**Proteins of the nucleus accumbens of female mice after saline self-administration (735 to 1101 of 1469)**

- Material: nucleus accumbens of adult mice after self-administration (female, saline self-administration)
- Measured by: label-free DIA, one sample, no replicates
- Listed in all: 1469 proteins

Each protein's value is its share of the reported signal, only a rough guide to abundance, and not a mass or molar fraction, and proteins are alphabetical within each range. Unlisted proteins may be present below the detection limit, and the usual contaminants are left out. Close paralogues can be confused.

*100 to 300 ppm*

| symbol | accession | protein name |
| --- | --- | --- |
| Acat2 | Q8CAY6 | Acetyl-CoA acetyltransferase, cytosolic |
| Actr1b | Q8R5C5 | Beta-centractin |
| Agap2 | Q3UHD9 | Arf-GAP with GTPase, ANK repeat and PH domain-containing protein 2 |
| Ahsa1 | Q8BK64 | Activator of 90 kDa heat shock protein ATPase homolog 1 |
| Arl3 | Q9WUL7 | ADP-ribosylation factor-like protein 3 |
| Asrgl1 | Q8C0M9 | Isoaspartyl peptidase/L-asparaginase |
| Ass1 | P16460 | Argininosuccinate synthase |
| C2cd2l | Q80X80 | Phospholipid transfer protein C2CD2L |
| Clasp2 | Q8BRT1 | CLIP-associating protein 2 |
| Cndp2 | Q9D1A2 | Cytosolic non-specific dipeptidase |
| Cplx1 | P63040 | Complexin-1 |
| Cpne6 | Q9Z140 | Copine-6 |
| Csrp1 | P97315 | Cysteine and glycine-rich protein 1 |
| Ctsb | P10605 | Cathepsin B |
| Dctn1 | O08788 | Dynactin subunit 1 |
| Dlg3 | P70175 | Disks large homolog 3 |
| Dnajc5 | P60904 | DnaJ homolog subfamily C member 5 |
| Dtd1 | Q9DD18 | D-aminoacyl-tRNA deacylase 1 |
| Eif4b | Q8BGD9 | Eukaryotic translation initiation factor 4B |
| Gad1 | P48318 | Glutamate decarboxylase 1 |
| Gatd3 | Q9D172 | Glutamine amidotransferase-like class 1 domain-containing protein 3, mitochondrial |
| Gnai3 | Q9DC51 | Guanine nucleotide-binding protein G(i) subunit alpha-3 |
| Gnb4 | P29387 | Guanine nucleotide-binding protein subunit beta-4 |
| Hibch | Q8QZS1 | 3-hydroxyisobutyryl-CoA hydrolase, mitochondrial |
| Itpa | Q9D892 | Inosine triphosphate pyrophosphatase |
| Kif21a | Q9QXL2 | Kinesin-like protein KIF21A |
| Mthfd1 | Q922D8 | C-1-tetrahydrofolate synthase, cytoplasmic |
| Ndufa11 | Q9D8B4 | NADH dehydrogenase [ubiquinone] 1 alpha subcomplex subunit 11 |
| Ndufa5 | Q9CPP6 | NADH dehydrogenase [ubiquinone] 1 alpha subcomplex subunit 5 |
| Ndufa6 | Q9CQZ5 | NADH dehydrogenase [ubiquinone] 1 alpha subcomplex subunit 6 |
| Ndufb4 | Q9CQC7 | NADH dehydrogenase [ubiquinone] 1 beta subcomplex subunit 4 |
| Nrcam | Q810U4 | Neuronal cell adhesion molecule |
| P4hb | P09103 | Protein disulfide-isomerase |
| Paics | Q9DCL9 | Bifunctional phosphoribosylaminoimidazole carboxylase/phosphoribosylaminoimidazole succinocarboxamide synthetase |
| Pgk2 | P09041 | Phosphoglycerate kinase 2 |
| Ppm1e | Q80TL0 | Protein phosphatase 1E |
| Ppp3cb | P48453 | Serine/threonine-protein phosphatase 2B catalytic subunit beta isoform |
| Psmd7 | P26516 | 26S proteasome non-ATPase regulatory subunit 7 |
| Ptpn5 | P54830 | Tyrosine-protein phosphatase non-receptor type 5 |
| Pygm | Q9WUB3 | Glycogen phosphorylase, muscle form |
| Rab1b | Q9D1G1 | Ras-related protein Rab-1B |
| Rab5c | P35278 | Ras-related protein Rab-5C |
| Rala | P63321 | Ras-related protein Ral-A |
| Rpl4 | Q9D8E6 | Large ribosomal subunit protein uL4 |
| RTRAF | Q9CQE8 | RNA transcription, translation and transport factor protein |
| Sh3bgrl | Q9JJU8 | Adapter Sh3bgrl |
| Slc44a1 | Q6X893 | Choline transporter-like protein 1 |
| Ube3a | O08759 | Ubiquitin-protein ligase E3A |

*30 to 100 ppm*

| gene name | protein id | protein |
| --- | --- | --- |
| Ablim2 | Q8BL65 | Actin-binding LIM protein 2 |
| Acad9 | Q8JZN5 | Complex I assembly factor ACAD9, mitochondrial |
| Acadl | P51174 | Long-chain specific acyl-CoA dehydrogenase, mitochondrial |
| Acadvl | P50544 | Very long-chain specific acyl-CoA dehydrogenase, mitochondrial |
| Acsf2 | Q8VCW8 | Medium-chain acyl-CoA ligase ACSF2, mitochondrial |
| Acsl6 | Q91WC3 | Long-chain-fatty-acid--CoA ligase 6 |
| Actn4 | P57780 | Alpha-actinin-4 |
| Acyp1 | P56376 | Acylphosphatase-1 |
| Adam23 | Q9R1V7 | Disintegrin and metalloproteinase domain-containing protein 23 |
| Add3 | Q9QYB5 | Gamma-adducin |
| Adh5 | P28474 | Alcohol dehydrogenase class-3 |
| Adk | P55264 | Adenosine kinase |
| Adss2 | P46664 | Adenylosuccinate synthetase isozyme 2 |
| Agap3 | Q8VHH5 | Arf-GAP with GTPase, ANK repeat and PH domain-containing protein 3 |
| Ahcyl2 | Q68FL4 | Putative adenosylhomocysteinase 3 |
| Ak5 | Q920P5 | Adenylate kinase isoenzyme 5 |
| Akr7a2 | Q8CG76 | Aflatoxin B1 aldehyde reductase member 2 |
| Aldh1a1 | P24549 | Aldehyde dehydrogenase 1A1 |
| Aldh4a1 | Q8CHT0 | Delta-1-pyrroline-5-carboxylate dehydrogenase, mitochondrial |
| Aldh6a1 | Q9EQ20 | Methylmalonate-semialdehyde/malonate-semialdehyde dehydrogenase [acylating], mitochondrial |
| Anks1b | Q8BIZ1 | Ankyrin repeat and sterile alpha motif domain-containing protein 1B |
| Ap1g1 | P22892 | AP-1 complex subunit gamma-1 |
| Arcn1 | Q5XJY5 | Coatomer subunit delta |
| Arf2 | Q8BSL7 | ADP-ribosylation factor 2 |
| Arhgap1 | Q5FWK3 | Rho GTPase-activating protein 1 |
| Arl2 | Q9D0J4 | ADP-ribosylation factor-like protein 2 |
| Arpp19 | P56212 | cAMP-regulated phosphoprotein 19 |
| Atcay | Q8BHE3 | Caytaxin |
| Atic | Q9CWJ9 | Bifunctional purine biosynthesis protein ATIC |
| Atp2a1 | Q8R429 | Sarcoplasmic/endoplasmic reticulum calcium ATPase 1 |
| Atp2a3 | Q64518 | Sarcoplasmic/endoplasmic reticulum calcium ATPase 3 |
| Atp6v1g1 | Q9CR51 | V-type proton ATPase subunit G 1 |
| Atxn10 | P28658 | Ataxin-10 |
| Bcan | Q61361 | Brevican core protein |
| Bphl | Q8R164 | Serine hydrolase BPHL |
| Cacna2d2 | Q6PHS9 | Voltage-dependent calcium channel subunit alpha-2/delta-2 |
| Cacnb4 | Q8R0S4 | Voltage-dependent L-type calcium channel subunit beta-4 |
| Cacng8 | Q8VHW2 | Voltage-dependent calcium channel gamma-8 subunit |
| Cadm1 | Q8R5M8 | Cell adhesion molecule 1 |
| Cadm3 | Q99N28 | Cell adhesion molecule 3 |
| Camk4 | P08414 | Calcium/calmodulin-dependent protein kinase type IV |
| Capn2 | O08529 | Calpain-2 catalytic subunit |
| Capns1 | O88456 | Calpain small subunit 1 |
| Caskin1 | Q6P9K8 | Caskin-1 |
| Cd9 | P40240 | CD9 antigen |
| Cdh13 | Q9WTR5 | Cadherin-13 |
| Cdh2 | P15116 | Cadherin-2 |
| Chchd3 | Q9CRB9 | MICOS complex subunit Mic19 |
| Chchd6 | Q91VN4 | MICOS complex subunit Mic25 |
| Chmp4b | Q9D8B3 | Charged multivesicular body protein 4b |
| Clu | Q06890 | Clusterin |
| Cntnap1 | O54991 | Contactin-associated protein 1 |
| Cops2 | P61202 | COP9 signalosome complex subunit 2 |
| Cops3 | O88543 | COP9 signalosome complex subunit 3 |
| Cops7a | Q9CZ04 | COP9 signalosome complex subunit 7a |
| Cotl1 | Q9CQI6 | Coactosin-like protein |
| Cox6a1 | P43024 | Cytochrome c oxidase subunit 6A1, mitochondrial |
| Cox7a2 | P48771 | Cytochrome c oxidase subunit 7A2, mitochondrial |
| Cpe | Q00493 | Carboxypeptidase E |
| Cpne1 | Q8C166 | Copine-1 |
| Cpne5 | Q8JZW4 | Copine-5 |
| Crip2 | Q9DCT8 | Cysteine-rich protein 2 |
| Ctnna1 | P26231 | Catenin alpha-1 |
| Ctnna2 | Q61301 | Catenin alpha-2 |
| Cttnbp2 | B9EJA2 | Cortactin-binding protein 2 |
| Dbt | P53395 | Lipoamide acyltransferase component of branched-chain alpha-keto acid dehydrogenase complex, mitochondrial |
| Dclk2 | Q6PGN3 | Serine/threonine-protein kinase DCLK2 |
| Ddah1 | Q9CWS0 | N(G),N(G)-dimethylarginine dimethylaminohydrolase 1 |
| Ddc | O88533 | Aromatic-L-amino-acid decarboxylase |
| Ddx1 | Q91VR5 | ATP-dependent RNA helicase DDX1 |
| Ddx3x | Q62167 | ATP-dependent RNA helicase DDX3X |
| Des | P31001 | Desmin |
| Dgkb | Q6NS52 | Diacylglycerol kinase beta |
| Dhdh | Q9DBB8 | Trans-1,2-dihydrobenzene-1,2-diol dehydrogenase |
| Dlg1 | Q811D0 | Disks large homolog 1 |
| Dnaja2 | Q9QYJ0 | DnaJ homolog subfamily A member 2 |
| Dpp10 | Q6NXK7 | Inactive dipeptidyl peptidase 10 |
| Dpy30 | Q99LT0 | Protein dpy-30 homolog |
| Dusp3 | Q9D7X3 | Dual specificity protein phosphatase 3 |
| Dync1li2 | Q6PDL0 | Cytoplasmic dynein 1 light intermediate chain 2 |
| Dynll1 | P63168 | Dynein light chain 1, cytoplasmic |
| Dynlrb1 | P62627 | Dynein light chain roadblock-type 1 |
| Eci1 | P42125 | Enoyl-CoA delta isomerase 1, mitochondrial |
| Ehd3 | Q9QXY6 | EH domain-containing protein 3 |
| Eif3a | P23116 | Eukaryotic translation initiation factor 3 subunit A |
| Eif3j1 | Q3UGC7 | Eukaryotic translation initiation factor 3 subunit J-A |
| Eif4a2 | P10630 | Eukaryotic initiation factor 4A-II |
| Eif4g3 | Q80XI3 | Eukaryotic translation initiation factor 4 gamma 3 |
| Eif5 | P59325 | Eukaryotic translation initiation factor 5 |
| Epb41l1 | Q9Z2H5 | Band 4.1-like protein 1 |
| Epb41l2 | O70318 | Band 4.1-like protein 2 |
| Epha4 | Q03137 | Ephrin type-A receptor 4 |
| Ephx2 | P34914 | Bifunctional epoxide hydrolase 2 |
| Eprs1 | Q8CGC7 | Bifunctional glutamate/proline--tRNA ligase |
| Eps15l1 | Q60902 | Epidermal growth factor receptor substrate 15-like 1 |
| Erc2 | Q6PH08 | ERC protein 2 |
| Fabp5 | Q05816 | Fatty acid-binding protein 5 |
| Fam98b | Q80VD1 | Protein FAM98B |
| Farsb | Q9WUA2 | Phenylalanine--tRNA ligase beta subunit |
| Fbxl16 | A2RT62 | F-box/LRR-repeat protein 16 |
| Fbxo2 | Q80UW2 | F-box only protein 2 |
| Flot1 | O08917 | Flotillin-1 |
| Fus | P56959 | RNA-binding protein FUS |
| Fyn | P39688 | Tyrosine-protein kinase Fyn |
| G6pdx | Q00612 | Glucose-6-phosphate 1-dehydrogenase X |
| Gaa | P70699 | Lysosomal alpha-glucosidase |
| Ganab | Q8BHN3 | Neutral alpha-glucosidase AB |
| Gdap1 | O88741 | Ganglioside-induced differentiation-associated protein 1 |
| Glrx5 | Q80Y14 | Glutaredoxin-related protein 5, mitochondrial |
| Gmpr | Q9DCZ1 | GMP reductase 1 |
| Gnas | P63094 | Guanine nucleotide-binding protein G(s) subunit alpha isoforms short |
| Gnb5 | P62881 | Guanine nucleotide-binding protein subunit beta-5 |
| Gng12 | Q9DAS9 | Guanine nucleotide-binding protein G(I)/G(S)/G(O) subunit gamma-12 |
| Gpd1 | P13707 | Glycerol-3-phosphate dehydrogenase [NAD(+)], cytoplasmic |
| Gprin1 | Q3UNH4 | G protein-regulated inducer of neurite outgrowth 1 |
| Grb2 | Q60631 | Growth factor receptor-bound protein 2 |
| Grcc10 | O35127 | Protein C10 |
| Gria2 | P23819 | Glutamate receptor 2 |
| Grm3 | Q9QYS2 | Metabotropic glutamate receptor 3 |
| Gsta4 | P24472 | Glutathione S-transferase A4 |
| Gstm3 | P19639 | Glutathione S-transferase Mu 3 |
| Gucy1b1 | O54865 | Guanylate cyclase soluble subunit beta-1 |
| Guk1 | Q64520 | Guanylate kinase |
| H1-2 | P15864 | Histone H1.2 |
| H1-3 | P43277 | Histone H1.3 |
| H2ax | P27661 | Histone H2AX |
| Hapln1 | Q9QUP5 | Hyaluronan and proteoglycan link protein 1 |
| Hepacam | Q640R3 | Hepatic and glial cell adhesion molecule |
| Hgs | Q99LI8 | Hepatocyte growth factor-regulated tyrosine kinase substrate |
| Hint2 | Q9D0S9 | Adenosine 5'-monophosphoramidase HINT2 |
| Hmgcl | P38060 | Hydroxymethylglutaryl-CoA lyase, mitochondrial |
| Hnrnph1 | O35737 | Heterogeneous nuclear ribonucleoprotein H |
| Hnrnpul2 | Q00PI9 | Heterogeneous nuclear ribonucleoprotein U-like protein 2 |
| Hpca | P84075 | Neuron-specific calcium-binding protein hippocalcin |
| Hpcal1 | P62748 | Hippocalcin-like protein 1 |
| Hpx | Q91X72 | Hemopexin |
| Hsd17b8 | P50171 | (3R)-3-hydroxyacyl-CoA dehydrogenase |
| Hsdl1 | Q8BTX9 | Inactive hydroxysteroid dehydrogenase-like protein 1 |
| Hspa12b | Q9CZJ2 | Heat shock 70 kDa protein 12B |
| Hyou1 | Q9JKR6 | Hypoxia up-regulated protein 1 |
| Idh1 | O88844 | Isocitrate dehydrogenase [NADP] cytoplasmic |
| Ilf2 | Q9CXY6 | Interleukin enhancer-binding factor 2 |
| Inpp1 | P49442 | Inositol polyphosphate 1-phosphatase |
| Inpp4a | Q9EPW0 | Inositol polyphosphate-4-phosphatase type I A |
| Ipo4 | Q8VI75 | Importin-4 |
| Ipo7 | Q9EPL8 | Importin-7 |
| Isoc1 | Q91V64 | Isochorismatase domain-containing protein 1 |
| Isoc2a | P85094 | Isochorismatase domain-containing protein 2A |
| Isyna1 | Q9JHU9 | Inositol-3-phosphate synthase 1 |
| Itpka | Q8R071 | Inositol-trisphosphate 3-kinase A |
| Itpr1 | P11881 | Inositol 1,4,5-trisphosphate-gated calcium channel ITPR1 |
| Jup | Q02257 | Junction plakoglobin |
| Kbtbd11 | Q8BNW9 | Kelch repeat and BTB domain-containing protein 11 |
| Kif5c | P28738 | Kinesin heavy chain isoform 5C |
| Kpna4 | O35343 | Importin subunit alpha-3 |
| Letm1 | Q9Z2I0 | Mitochondrial proton/calcium exchanger protein |
| Lmna | P48678 | Prelamin-A/C |
| Lmnb2 | P21619 | Lamin-B2 |
| Lrp1 | Q91ZX7 | Prolow-density lipoprotein receptor-related protein 1 |
| Lrrc47 | Q505F5 | Leucine-rich repeat-containing protein 47 |
| Lrrc59 | Q922Q8 | Leucine-rich repeat-containing protein 59 |
| Lrrc7 | Q80TE7 | Leucine-rich repeat-containing protein 7 |
| Macroh2a2 | Q8CCK0 | Core histone macro-H2A.2 |
| Maob | Q8BW75 | Amine oxidase [flavin-containing] B |
| Map2k2 | Q63932 | Dual specificity mitogen-activated protein kinase kinase 2 |
| Map2k4 | P47809 | Dual specificity mitogen-activated protein kinase kinase 4 |
| Mapk10 | Q61831 | Mitogen-activated protein kinase 10 |
| Mapre2 | Q8R001 | Microtubule-associated protein RP/EB family member 2 |
| Marcksl1 | P28667 | MARCKS-related protein |
| Mccc2 | Q3ULD5 | Methylcrotonoyl-CoA carboxylase beta chain, mitochondrial |
| Mcts1 | Q9DB27 | Malignant T-cell-amplified sequence 1 |
| Me1 | P06801 | NADP-dependent malic enzyme |
| Mecp2 | Q9Z2D6 | Methyl-CpG-binding protein 2 |
| Mgst3 | Q9CPU4 | Glutathione S-transferase 3, mitochondrial |
| Micos13 | Q8R404 | MICOS complex subunit MIC13 |
| Mt1 | P02802 | Metallothionein-1 |
| Mthfd1l | Q3V3R1 | Monofunctional C1-tetrahydrofolate synthase, mitochondrial |
| Mtnd4 | P03911 | NADH-ubiquinone oxidoreductase chain 4 |
| Myh11 | O08638 | Myosin-11 |
| Naca | P70670 | Nascent polypeptide-associated complex subunit alpha, muscle-specific form |
| Nap1l4 | Q78ZA7 | Nucleosome assembly protein 1-like 4 |
| Naxd | Q9CZ42 | ATP-dependent (S)-NAD(P)H-hydrate dehydratase |
| Naxe | Q8K4Z3 | NAD(P)H-hydrate epimerase |
| Nbea | Q9EPN1 | Neurobeachin |
| Nceh1 | Q8BLF1 | Neutral cholesterol ester hydrolase 1 |
| Nde1 | Q9CZA6 | Nuclear distribution protein nudE homolog 1 |
| Ndrg1 | Q62433 | Protein NDRG1 |
| Ndufs7 | Q9DC70 | NADH dehydrogenase [ubiquinone] iron-sulfur protein 7, mitochondrial |
| Nebl | Q9DC07 | LIM zinc-binding domain-containing Nebulette |
| Necab1 | Q8BG18 | N-terminal EF-hand calcium-binding protein 1 |
| Necab2 | Q91ZP9 | N-terminal EF-hand calcium-binding protein 2 |
| Nipsnap2 | O55126 | Protein NipSnap homolog 2 |
| Nisch | Q80TM9 | Nischarin |
| Nit1 | Q8VDK1 | Deaminated glutathione amidase |
| Nit2 | Q9JHW2 | Omega-amidase NIT2 |
| Nlgn3 | Q8BYM5 | Neuroligin-3 |
| Nme2 | Q01768 | Nucleoside diphosphate kinase B |
| Npm1 | Q61937 | Nucleophosmin |
| Nt5c | Q9JM14 | 5'(3')-deoxyribonucleotidase, cytosolic type |
| Nudt3 | Q9JI46 | Diphosphoinositol polyphosphate phosphohydrolase 1 |
| Ociad2 | Q9D8W7 | OCIA domain-containing protein 2 |
| Palm | Q9Z0P4 | Paralemmin-1 |
| Pcca | Q91ZA3 | Propionyl-CoA carboxylase alpha chain, mitochondrial |
| Pclo | Q9QYX7 | Protein piccolo |
| Pdcd5 | P56812 | Programmed cell death protein 5 |
| Pdcd6ip | Q9WU78 | Programmed cell death 6-interacting protein |
| Pdhx | Q8BKZ9 | Pyruvate dehydrogenase protein X component, mitochondrial |
| Pdk3 | Q922H2 | [Pyruvate dehydrogenase (acetyl-transferring)] kinase isozyme 3, mitochondrial |
| Pfdn2 | O70591 | Prefoldin subunit 2 |
| Pgd | Q9DCD0 | 6-phosphogluconate dehydrogenase, decarboxylating |
| Pgls | Q9CQ60 | 6-phosphogluconolactonase |
| Pgp | Q8CHP8 | Glycerol-3-phosphate phosphatase |
| Phactr1 | Q2M3X8 | Phosphatase and actin regulator 1 |
| Pin1 | Q9QUR7 | Peptidyl-prolyl cis-trans isomerase NIMA-interacting 1 |
| Pip4k2a | O70172 | Phosphatidylinositol 5-phosphate 4-kinase type-2 alpha |
| Pip4k2b | Q80XI4 | Phosphatidylinositol 5-phosphate 4-kinase type-2 beta |
| Pip4k2c | Q91XU3 | Phosphatidylinositol 5-phosphate 4-kinase type-2 gamma |
| Pkia | P63248 | cAMP-dependent protein kinase inhibitor alpha |
| Plxna4 | Q80UG2 | Plexin-A4 |
| Ppa2 | Q91VM9 | Inorganic pyrophosphatase 2, mitochondrial |
| Ppme1 | Q8BVQ5 | Protein phosphatase methylesterase 1 |
| Ppp1r9b | Q6R891 | Neurabin-2 |
| Ppp2ca | P63330 | Serine/threonine-protein phosphatase 2A catalytic subunit alpha isoform |
| Ppp2r1b | Q7TNP2 | Serine/threonine-protein phosphatase 2A 65 kDa regulatory subunit A beta isoform |
| Ppp2r5e | Q61151 | Serine/threonine-protein phosphatase 2A 56 kDa regulatory subunit epsilon isoform |
| Prep | Q9QUR6 | Prolyl endopeptidase |
| Prepl | Q8C167 | Prolyl endopeptidase-like |
| Prkaca | P05132 | cAMP-dependent protein kinase catalytic subunit alpha |
| Prkar1a | Q9DBC7 | cAMP-dependent protein kinase type I-alpha regulatory subunit |
| Prkar2a | P12367 | cAMP-dependent protein kinase type II-alpha regulatory subunit |
| Prkce | P16054 | Protein kinase C epsilon type |
| Prpsap2 | Q8R574 | Phosphoribosyl pyrophosphate synthase-associated protein 2 |
| Prxl2a | Q9CYH2 | Peroxiredoxin-like 2A |
| Psap | Q61207 | Prosaposin |
| Psma1 | Q9R1P4 | Proteasome subunit alpha type-1 |
| Psma5 | Q9Z2U1 | Proteasome subunit alpha type-5 |
| Psmb1 | O09061 | Proteasome subunit beta type-1 |
| Psmb5 | O55234 | Proteasome subunit beta type-5 |
| Psmc3 | O88685 | 26S proteasome regulatory subunit 6A |
| Psmc6 | P62334 | 26S proteasome regulatory subunit 10B |
| Psmd11 | Q8BG32 | 26S proteasome non-ATPase regulatory subunit 11 |
| Psmd12 | Q9D8W5 | 26S proteasome non-ATPase regulatory subunit 12 |
| Psmd3 | P14685 | 26S proteasome non-ATPase regulatory subunit 3 |
| Ptbp2 | Q91Z31 | Polypyrimidine tract-binding protein 2 |
| Ptprn | Q60673 | Receptor-type tyrosine-protein phosphatase-like N |
| Ptprs | B0V2N1 | Receptor-type tyrosine-protein phosphatase S |
| Purb | O35295 | Transcriptional regulator protein Pur-beta |
| Rab21 | P35282 | Ras-related protein Rab-21 |
| Rab39a | Q8BHD0 | Ras-related protein Rab-39A |
| Rab3b | Q9CZT8 | Ras-related protein Rab-3B |
| Rab4b | Q91ZR1 | Ras-related protein Rab-4B |
| Rab5a | Q9CQD1 | Ras-related protein Rab-5A |
| Rab6b | P61294 | Ras-related protein Rab-6B |
| Rab8b | P61028 | Ras-related protein Rab-8B |
| Rack1 | P68040 | Small ribosomal subunit protein RACK1 |
| Ranbp1 | P34022 | Ran-specific GTPase-activating protein |
| Rap2a | Q80ZJ1 | Ras-related protein Rap-2a |
| Rapgef2 | Q8CHG7 | Rap guanine nucleotide exchange factor 2 |
| Reep2 | Q8VCD6 | Receptor expression-enhancing protein 2 |
| Rgs7 | O54829 | Regulator of G-protein signaling 7 |
| Rnh1 | Q91VI7 | Ribonuclease inhibitor |
| Rogdi | Q3TDK6 | Protein rogdi homolog |
| Rpl12 | P35979 | Large ribosomal subunit protein uL11 |
| Rpl13 | P47963 | Large ribosomal subunit protein eL13 |
| Rpn1 | Q91YQ5 | Dolichyl-diphosphooligosaccharide--protein glycosyltransferase subunit 1 |
| Rps11 | P62281 | Small ribosomal subunit protein uS17 |
| Rps13 | P62301 | Small ribosomal subunit protein uS15 |
| Rps17 | P63276 | Small ribosomal subunit protein eS17 |
| Rps5 | P97461 | Small ribosomal subunit protein uS7 |
| Rps6 | P62754 | Small ribosomal subunit protein eS6 |
| Ruvbl1 | P60122 | RuvB-like 1 |
| Sars1 | P26638 | Serine--tRNA ligase, cytoplasmic |
| Scamp3 | O35609 | Secretory carrier-associated membrane protein 3 |
| Sccpdh | Q8R127 | Saccharopine dehydrogenase-like oxidoreductase |
| Scn9a | Q62205 | Sodium channel protein type 9 subunit alpha |
| Sec14l2 | Q99J08 | SEC14-like protein 2 |
| Sec22b | O08547 | Vesicle-trafficking protein SEC22b |
| Sec23a | Q01405 | Protein transport protein Sec23A |
| Septin2 | P42208 | Septin-2 |
| Set | Q9EQU5 | Protein SET |
| Sf3b1 | Q99NB9 | Splicing factor 3B subunit 1 |
| Sgip1 | Q8VD37 | SH3-containing GRB2-like protein 3-interacting protein 1 |
| Sgta | Q8BJU0 | Small glutamine-rich tetratricopeptide repeat-containing protein alpha |
| Skp1 | Q9WTX5 | S-phase kinase-associated protein 1 |
| Slc1a4 | O35874 | Neutral amino acid transporter A |
| Slc25a18 | Q9DB41 | Mitochondrial glutamate carrier 2 |
| Slc8a2 | Q8K596 | Sodium/calcium exchanger 2 |
| Snx2 | Q9CWK8 | Sorting nexin-2 |
| Syncrip | Q7TMK9 | Heterogeneous nuclear ribonucleoprotein Q |
| Syt12 | Q920N7 | Synaptotagmin-12 |
| Syt2 | P46097 | Synaptotagmin-2 |
| Them4 | Q3UUI3 | Acyl-coenzyme A thioesterase THEM4 |
| Timm44 | O35857 | Mitochondrial import inner membrane translocase subunit TIM44 |
| Tmod1 | P49813 | Tropomodulin-1 |
| Tollip | Q9QZ06 | Toll-interacting protein |
| Tomm22 | Q9CPQ3 | Mitochondrial import receptor subunit TOM22 homolog |
| Tprg1l | Q9DBS2 | Tumor protein p63-regulated gene 1-like protein |
| Trim28 | Q62318 | Transcription intermediary factor 1-beta |
| Trim3 | Q9R1R2 | Tripartite motif-containing protein 3 |
| Tst | P52196 | Thiosulfate sulfurtransferase |
| Ttyh1 | Q9D3A9 | Protein tweety homolog 1 |
| Tuba1a | P68369 | Tubulin alpha-1A chain |
| Twf2 | Q9Z0P5 | Twinfilin-2 |
| Txnrd1 | Q9JMH6 | Thioredoxin reductase 1, cytoplasmic |
| U2af2 | P26369 | Splicing factor U2AF 65 kDa subunit |
| Uba3 | Q8C878 | NEDD8-activating enzyme E1 catalytic subunit |
| Uchl3 | Q9JKB1 | Ubiquitin carboxyl-terminal hydrolase isozyme L3 |
| Ugp2 | Q91ZJ5 | UTP--glucose-1-phosphate uridylyltransferase |
| Usp14 | Q9JMA1 | Ubiquitin carboxyl-terminal hydrolase 14 |
| Usp7 | Q6A4J8 | Ubiquitin carboxyl-terminal hydrolase 7 |
| Usp9x | P70398 | Ubiquitin carboxyl-terminal hydrolase 9X |
| Vcl | Q64727 | Vinculin |
| Vps29 | Q9QZ88 | Vacuolar protein sorting-associated protein 29 |
| Vps45 | P97390 | Vacuolar protein sorting-associated protein 45 |
| Vps52 | Q8C754 | Vacuolar protein sorting-associated protein 52 homolog |
| Wasf3 | Q8VHI6 | Actin-binding protein WASF3 |
| Wdr37 | Q8CBE3 | WD repeat-containing protein 37 |
| Wfs1 | P56695 | Wolframin |
| Xpo1 | Q6P5F9 | Exportin-1 |